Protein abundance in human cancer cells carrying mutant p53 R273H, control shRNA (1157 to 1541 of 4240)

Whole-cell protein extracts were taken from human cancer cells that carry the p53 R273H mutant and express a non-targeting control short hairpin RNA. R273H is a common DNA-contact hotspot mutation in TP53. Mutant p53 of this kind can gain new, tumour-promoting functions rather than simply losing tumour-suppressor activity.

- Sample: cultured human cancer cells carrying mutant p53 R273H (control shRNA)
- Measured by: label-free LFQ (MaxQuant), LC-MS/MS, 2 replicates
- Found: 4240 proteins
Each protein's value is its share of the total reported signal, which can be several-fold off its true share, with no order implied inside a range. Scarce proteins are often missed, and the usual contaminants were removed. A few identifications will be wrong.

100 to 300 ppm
- ABCF2
- ABHD10
- ACOT7
- ADH5
- ADPGK
- ALDOC
- ARL6IP5
- ATP5F1D
- ATP6V1B2
- BAG3
- BMS1
- BUD31
- BZW1
- CAD
- CAPN1
- CD9
- CDC73
- CDV3
- CELF1
- CHMP4B
- CHP1
- CLINT1
- CLPX
- CNN2
- COPS4
- CORO1B
- CRTAP
- CSRP1
- CTNNBL1
- CTNND1
- CTR9
- CUL1
- DCAF13
- DCTN2
- DDX54
- DNAJC11
- DPYSL2
- DRG1
- EBF2
- EDF1
- EIF2A
- EMC2
- EPCAM
- EPHX1
- EXOSC10
- FAM136A
- GALNT7
- GBA1
- GPRC5A
- H2AC21
- HADH
- HLTF
- HPRT1
- ICAM1
- IK
- IRF2BP2
- KIF2C
- KPNA3
- KPNA4
- LARS1
- LEMD2
- MRPL37
- MRPS18B
- MRPS35
- NAA15
- NAPA
- NDUFA10
- NDUFA4
- NDUFA5
- NDUFB5
- NIP7
- NT5DC1
- NUP133
- NUP214
- OGT
- PAK4
- PDCD5
- PDCD6
- PDS5B
- PEPD
- PHF5A
- PITRM1
- PLOD3
- PPA2
- PRMT5
- PRPF31
- PSMB3
- PSME3
- RANBP1
- RBM12
- RNPS1
- RRP15
- SAP18
- SCCPDH
- SEC31A
- SEH1L
- SF3B5
- SF3B6
- SH3BGRL3
- SLC16A3
- SLC1A5
- SMARCA5
- SRM
- SRP54
- STAU1
- SUCLA2
- SURF4
- TIMM23/TIMM23B
- TMED2
- TMEM41B
- TNPO3
- TOMM22
- TOR1AIP2
- TRIM25
- TRMT6
- TXNL1
- UAP1
- UBAP2L
- UBE2I
- UBE2M
- UBR4
- UQCRB
- USP14
- USP5
- UTP15
- VBP1
- WDR18
- WDR5
- WDR75
- YLPM1
- YTHDF2
- ZC3H15
- ZC3HAV1

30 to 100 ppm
- ACOX1
- ACSL4
- ACTL6A
- ADGRE5
- AKR1B1
- ANP32E
- ANXA3
- AP1G1
- AP2M1
- APOOL
- APP
- APRT
- AQR
- ARF4
- ARL8A
- ARPC4
- ATL2
- ATP5MK
- ATP6V0D1
- BCAS2
- BYSL
- CAMK2D
- CAPZA2
- CAST
- CENPF
- CHCHD2/CHCHD2P9
- CHERP
- CISD1
- CLIC4
- CLIP1
- CLMN
- CLPTM1
- CLU
- COA4
- COLGALT1
- COPE
- COX7C
- CPSF1
- CPT2
- CROCC
- CRYBG1
- CTNNA1
- CYFIP1
- DARS2
- DDX24
- DDX41
- DDX56
- DECR2
- DIABLO
- DIS3
- DNAJB12
- DNAJC10
- DNAJC9
- DNM1L
- DNTTIP2
- DPP3
- EBP
- ECE1
- EIF1/EIF1B
- EIF1AX/EIF1AY
- EMG1
- ESD
- FAM98B
- FNDC3B
- GEMIN5
- GFPT1
- GLO1
- GNAS
- GNG12
- GNPDA1
- GOLGA4
- GPKOW
- GRWD1
- GSTK1
- GTF2F2
- HACD3
- HARS2
- HAT1
- HCCS
- HELLS
- HIBCH
- HSP90AB2P
- IDH1
- IDH3G
- ITGB5
- IVD
- IWS1
- JPT2
- KGD4
- KPNA1
- KRI1
- LARP4
- LAS1L
- LIG3
- LPCAT1
- LPCAT2
- LRRFIP1
- LSG1
- MAGT1
- MARCKSL1
- MBNL1
- MCCC1
- MCTS1
- MDN1
- MED23
- MIX23
- MLEC
- MPHOSPH10
- MRPL15
- MRPL39
- MRPL47
- MRPL48
- MRPS2
- MRPS25
- MRPS26
- MRPS34
- MRPS6
- MTPN
- MYO1B
- NAMPT
- NAP1L4
- NCOA5
- NDUFA9
- NDUFS5
- NHP2
- NIPSNAP1
- NOC3L
- NOC4L
- NOL10
- NOL11
- NOP10
- NOP16
- NPEPPS
- NPTN
- NSUN5
- NUDCD1
- NUP160
- NUP210
- NUP62
- NXF1
- OTUB1
- P4HA2
- PADI2
- PARN
- PCMT1
- PCYOX1
- PDHX
- PFAS
- PFDN2
- PFDN5
- PGM1
- PLAU
- PNP
- POLDIP3
- POLR2B
- POLR2H
- PPP1CB
- PPP1R12A
- PRKAR2A
- PRP4K
- PSAT1
- PSMB2
- PSMD8
- PTCD3
- PTGES2
- PTRH2
- PUM3
- PUS1
- RAB35
- RACGAP1
- RAVER1
- RBBP6
- RBM10
- RBM34
- RDH11
- RER1
- RNPEP
- RPA3
- RPP30
- RPRD1B
- RRP1B
- SAMD4B
- SAMM50
- SCFD1
- SDF2L1
- SEC13
- SEC23B
- SEC23IP
- SEC24C
- SGPL1
- SGTA
- SKIC8
- SLC25A1
- SLC25A10
- SLC25A24
- SLC26A2
- SLC29A1
- SLC4A2
- SLC7A5
- SMARCE1
- SMCHD1
- SMNDC1
- SMS
- SNAP23
- SOD2
- SPAG9
- SPG7
- SPR
- SRRM1
- SRSF4
- SRSF5
- STAT1
- STIM1
- TFB2M
- TFG
- TGOLN2
- THOC1
- THOC5
- THOC6
- TIMM10
- TIMMDC1
- TJP1
- TJP2
- TM9SF2
- TMED9
- TMX2
- TPD52
- TRA2A
- TRIR
- TSN
- TWF1
- TXLNA
- UBA52/UBB/UBC
- UFD1
- UFL1
- UTP4
- VAMP7
- VAMP8
- VASP
- VPS29
- WARS1
- WBP11
- WDFY1
- WDR46
- WFS1
- YARS2
- ZC3H11A
- ZC3H14
- ZC3H18
- ZKSCAN7/ZNF892/ZNF286A/…
- ZNF638
- ZRANB2